Hsd17b8 ((3R)-3-hydroxyacyl-CoA dehydrogenase) in Mus musculus (entries 1 to 177 of 355)

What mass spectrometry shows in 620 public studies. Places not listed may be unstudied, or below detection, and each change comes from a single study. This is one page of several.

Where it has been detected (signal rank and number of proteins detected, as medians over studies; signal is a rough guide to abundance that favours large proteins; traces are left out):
  adipose tissue [#330 of 6500 (1 study)]
  kidney tubules [#340 of 6100 (2 studies, 320 to 360)]
  brown adipose tissue [#340 of 4300 (11 studies, middle half 280 to 390)]
  sperm [#360 of 4200 (3 studies, 300 to 520)]
  right ventricle [#440 of 4800 (4 studies, 240 to 1400)]
  left ventricle [#460 of 4700 (6 studies, 240 to 1400)]
  right atrium [#520 of 5500 (2 studies, 260 to 780)]
  hepatocytes [#440 of 3900 (5 studies, 270 to 1400)]
  mini-oocytes [#590 of 6000 (1 study)]
  left atrium [#570 of 5300 (2 studies, 270 to 870)]
  heart [#480 of 3400 (35 studies, middle half 350 to 600)]
  skeletal muscle fibers [#360 of 1800 (1 study)]
  cardiomyocytes [#340 of 1600 (4 studies, 180 to 740)]
  heart infarct border zone [#470 of 2900 (1 study)]
  heart left ventricle [#450 of 2500 (8 studies, middle half 360 to 1300)]
  gonadal adipose tissue [#780 of 6400 (1 study)]
  splenic red pulp macrophages [#810 of 6400 (1 study)]
  liver [#710 of 4500 (91 studies, middle half 560 to 910)]
  orthotopic ovarian tumor [#320 of 930 (1 study)]
  kidney [#820 of 5100 (27 studies, middle half 650 to 970)]
  subcutaneous white adipose tissue [#910 of 6100 (3 studies, 890 to 1100)]
  primary hepatocytes [#830 of 4900 (2 studies, 560 to 1100)]
  gastrocnemius muscle [#740 of 3400 (5 studies, 300 to 1000)]
  liver-recruited macrophages [#880 of 4600 (1 study)]
  intestinal epithelial cells [#1100 of 7300 (1 study)]
  subcutaneous adipose tissue [#1100 of 6200 (2 studies, 800 to 1300)]
  triceps brachii muscle [#600 of 2000 (1 study)]
  intestinal crypts [#880 of 4100 (1 study)]
  soleus muscle [#820 of 3500 (8 studies, middle half 650 to 1100)]
  pancreatic islets [#1100 of 5900 (5 studies, 720 to 2300)]
  proximal colon [#1100 of 5900 (1 study)]
  visceral adipose tissue [#1200 of 6300 (2 studies, 750 to 1600)]
  stomach [#1300 of 7700 (3 studies, 850 to 2200)]
  marginal zone B cells [#1000 of 4900 (1 study)]
  splenic marginal zone B cells [#1000 of 4900 (1 study)]
  full-grown oocytes [#980 of 4200 (1 study)]
  thoracic aorta [#1000 of 4400 (2 studies, 540 to 1500)]
  extensor digitorum longus muscle [#900 of 3400 (2 studies, 730 to 1100)]
  pancreas [#1400 of 7400 (2 studies, 1300 to 1400)]
  trachea [#580 of 1300 (1 study)]
  distal colon [#1300 of 6000 (1 study)]
  type II pneumocytes [#680 of 1600 (1 study)]
  peritoneal macrophages [#1400 of 6800 (1 study)]
  MII oocytes [#1200 of 5200 (2 studies, 1200 to 1300)]
  late 2-cell embryo [#1300 of 5200 (2 studies, 1000 to 1500)]
  late 1-cell embryo [#1300 of 5200 (2 studies, 1100 to 1400)]
  small intestine epithelium [#1100 of 4200 (2 studies, 1100 to 1200)]
  kidney cortex [#730 of 1700 (2 studies, 610 to 840)]
  dentate gyrus [#1100 of 3800 (2 studies, 920 to 1200)]
  gonadal white adipocytes [#1500 of 7600 (1 study)]
  forepaw [#1000 of 3500 (1 study)]
  skeletal muscle [#1000 of 3200 (14 studies, middle half 780 to 1200)]
  Purkinje cells [#910 of 2600 (1 study)]
  muscle [#1100 of 3500 (2 studies, 780 to 1400)]
  large intestine [#1600 of 7300 (1 study)]
  glomerulus [#1200 of 4200 (5 studies, 700 to 1500)]
  aorta [#1300 of 4400 (3 studies, 1200 to 1700)]
  gastric epithelial cells [#1300 of 4400 (1 study)]
  microglia [#1500 of 6000 (9 studies, middle half 1400 to 1700)]
  quadriceps muscle [#1100 of 3100 (3 studies, 740 to 1200)]
  midbrain [#1400 of 5100 (1 study)]
  brain endothelial cells [#1400 of 4900 (4 studies, 1100 to 1900)]
  kidney glomerulus [#1900 of 8800 (1 study)]
  cancer-associated fibroblasts [#1500 of 5500 (1 study)]
  submandibular gland [#1300 of 3900 (1 study)]
  pancreatic cancer organoids [#1500 of 5100 (1 study)]
  prostate [#1200 of 3100 (2 studies, 1000 to 1300)]
  C2C12 myotubes [#1300 of 3700 (4 studies, 1000 to 2000)]
  cortical thymic epithelial cells [#1200 of 2900 (1 study)]
  EpH4 cells [#920 of 1800 (1 study)]
  colon absorptive progenitor cells [#890 of 1600 (1 study)]
  cultured microglia [#1800 of 7000 (1 study)]
  muscle-tendon junction [#1300 of 3400 (1 study)]
  colon enterocytes [#850 of 1500 (1 study)]
  lacrimal gland [#840 of 1500 (1 study)]
  glomeruli [#2200 of 9700 (1 study)]
  corpus callosum [#1600 of 5100 (2 studies, 1300 to 1800)]
  astrocytes [#1800 of 6800 (2 studies, 1500 to 2200)]
  blastocyst [#1500 of 4400 (3 studies, 700 to 2900)]
  tibialis anterior muscle [#990 of 2000 (3 studies, 880 to 1200)]
  retina [#1500 of 4500 (12 studies, middle half 1200 to 1900)]
  thymus [#2000 of 7800 (3 studies, 1900 to 2500)]
  intestine [#2000 of 7600 (3 studies, 2000 to 3300)]
  primary neurons [#2200 of 9200 (1 study)]
  sublingual gland [#1400 of 3900 (1 study)]
  CD4+ T cells [#1900 of 7100 (7 studies, 1400 to 3700)]
  reprogrammed hepatocytes [#1400 of 3800 (1 study)]
  nucleus accumbens [#1000 of 1900 (3 studies, 980 to 1200)]
  RAW264.7 cells [#1700 of 5100 (4 studies, 1500 to 2200)]
  colon crypt stem cells [#930 of 1600 (1 study)]
  ileum [#1800 of 6100 (1 study)]
  mIMCD3 cells [#1800 of 5400 (1 study)]
  paw skin [#2000 of 6900 (2 studies, 1800 to 2200)]
  alveolar type 2 cells [#1500 of 3700 (1 study)]
  lung [#1900 of 6000 (16 studies, middle half 1500 to 2300)]
  hippocampus [#1700 of 4800 (32 studies, middle half 1400 to 2100)]
  oocytes [#1500 of 3600 (4 studies, 1100 to 2400)]
  ovary [#2000 of 6900 (2 studies, 1700 to 2400)]
  neural retina [#1900 of 6200 (2 studies, 1800 to 2100)]
  bone marrow-derived macrophages [#1900 of 6200 (7 studies, 1000 to 4400)]
  forebrain [#2200 of 7600 (1 study)]
  epididymal white adipose tissue [#1700 of 4600 (4 studies, 1100 to 2900)]
  olfactory bulb [#1500 of 3600 (3 studies, 1200 to 2600)]
  BV-2 cells [#1800 of 5300 (2 studies, 1100 to 2500)]
  muscle stem cells [#1900 of 5900 (2 studies, 1700 to 2100)]
  brainstem [#1800 of 5000 (2 studies, 1500 to 2000)]
  neural progenitor cells [#2000 of 6300 (1 study)]
  C2C12 cells [#2000 of 6100 (2 studies)]
  cardiac outflow tract [#2000 of 6200 (1 study)]
  hypothalamus [#2000 of 6200 (6 studies, 1100 to 2400)]
  hippocampal neurons [#2200 of 7300 (2 studies, 1800 to 2600)]
  round spermatids [#2000 of 6100 (2 studies, 1700 to 2300)]
  spinal cord macrophages [#2400 of 8400 (1 study)]
  cortical cultures (Mus musculus with Human alphaherpesvirus 1) [#1700 of 4100 (1 study)]
  kidney (Mus musculus with Mouse kidney parvovirus) [#1200 of 2100 (1 study)]
  aortic root [#1300 of 2400 (1 study)]
  cortical cultures [#1700 of 4200 (1 study)]
  cerebellum [#2000 of 5700 (8 studies, middle half 1600 to 2300)]
  sciatic nerve [#2200 of 6700 (4 studies, 1700 to 2500)]
  AML12 cells [#2000 of 5600 (2 studies, 1900 to 2100)]
  dorsal root ganglion [#2400 of 7900 (3 studies, 2000 to 2500)]
  colon epithelial cells [#2000 of 5800 (4 studies, 950 to 3800)]
  spleen [#2300 of 7000 (10 studies, middle half 1600 to 2900)]
  brain [#2100 of 5800 (33 studies, middle half 1800 to 3000)]
  IMG microglial cells [#2400 of 7700 (2 studies)]
  Paneth cells [#1800 of 4600 (1 study)]
  intestinal organoids [#1900 of 4600 (3 studies, 1500 to 1900)]
  immortalized bone marrow-derived macrophages [#1800 of 3900 (4 studies, 1600 to 2500)]
  B cells [#2200 of 6000 (3 studies, 1600 to 4500)]
  testis [#2200 of 5900 (7 studies, 410 to 3100)]
  cerebral cortex [#2300 of 6600 (9 studies, middle half 2300 to 2700)]
  hepatoma cells [#2700 of 8600 (1 study)]
  diaphragm [#2300 of 6100 (1 study)]
  cecum [#1900 of 4200 (1 study)]
  MIN6 cells [#2700 of 8300 (1 study)]
  forebrain excitatory neurons [#2000 of 4700 (1 study)]
  podocytes [#2200 of 5500 (2 studies, 1800 to 2600)]
  pancreatic epithelial cells [#2200 of 5400 (1 study)]
  Paneth cells (Mus musculus with Salmonella enterica) [#2000 of 4600 (1 study)]
  preCFU-E bone marrow progenitors [#2000 of 4400 (1 study)]
  rectus femoris muscle [#1500 of 2700 (1 study)]
  cortex [#2200 of 5400 (2 studies, 1600 to 2800)]
  colon (Mus musculus with Citrobacter rodentium) [#2100 of 4700 (1 study)]
  tendon [#1800 of 3600 (1 study)]
  hematopoietic progenitor cells [#2500 of 6600 (1 study)]
  spinal cord [#1800 of 3400 (4 studies, 1400 to 2400)]
  lens fiber cells [#1500 of 2300 (1 study)]
  colon epithelium (Mus musculus with Citrobacter rodentium) [#2500 of 6300 (1 study)]
  jejunum [#2300 of 5400 (3 studies, 1200 to 2800)]
  inhibitory forebrain neurons [#1900 of 3800 (1 study)]
  bone marrow [#2700 of 7600 (2 studies, 2000 to 3400)]
  J774A.1 cells [#2400 of 5900 (1 study)]
  spleen B cells [#2400 of 5900 (2 studies, 2200 to 2700)]
  alveolar macrophages [#2000 of 4000 (1 study)]
  spinal cord neural stem cells [#2300 of 5400 (1 study)]
  natural killer cells [#2200 of 4600 (2 studies, 1400 to 3000)]
  induced regulatory T cells [#2000 of 3800 (1 study)]
  colon [#2300 of 4800 (7 studies, 980 to 2800)]
  γδT17 cells [#2600 of 6100 (1 study)]
  preosteoclasts [#2500 of 5600 (1 study)]
  circle of Willis [#2100 of 4000 (1 study)]
  activated CD4+ T cells [#2300 of 4400 (1 study)]
  frontal cortex [#2500 of 5400 (2 studies, 1900 to 3100)]
  neural stem cells [#2200 of 4000 (3 studies, 670 to 3000)]
  striatum [#2600 of 5700 (7 studies, 1300 to 4100)]
  immortalized macrophages [#2000 of 3400 (2 studies, 1000 to 3000)]
  CD8+ T cells [#2800 of 6700 (12 studies, middle half 2300 to 3400)]
  back skin [#2100 of 3600 (1 study)]
  mixed forebrain culture [#2000 of 3300 (1 study)]
  neuroblastoma tumor [#3200 of 8200 (2 studies, 1900 to 4500)]
  spinal cord stem cell cultures [#2500 of 4900 (1 study)]
  lineage-negative bone marrow cells [#2200 of 4000 (1 study)]
  preMegE bone marrow progenitors [#2300 of 4200 (1 study)]
  RAW264.7 cells (Mus musculus with Streptococcus suis) [#1900 of 2800 (1 study)]
  kidney medullary cells [#2300 of 4200 (1 study)]
  naive CD8+ T cells [#2400 of 4700 (2 studies, 2300 to 2600)]
  naive CD4+ T cells [#2200 of 3800 (3 studies, 2000 to 2500)]